Bos taurus SLC12A7 – Solute carrier family 12 member 7 [A0A3Q1NIV4]

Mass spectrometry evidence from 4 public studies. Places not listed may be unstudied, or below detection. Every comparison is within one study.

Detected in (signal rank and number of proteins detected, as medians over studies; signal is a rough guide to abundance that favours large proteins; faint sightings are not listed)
• cumulus cells	rank 700 of 2100 (1 study)
• kidney	rank 2100 of 5200 (1 study)

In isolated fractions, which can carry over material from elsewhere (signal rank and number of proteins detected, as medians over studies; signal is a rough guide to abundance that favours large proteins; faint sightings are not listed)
• heart, mitochondria	rank 910 of 3500 (1 study)

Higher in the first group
• conventional differentiation medium vs undifferentiated myoblasts in myoblast medium [primary bovine myoblast lines derived from skeletal muscle and expanded in culture]: 1.4x (n=2)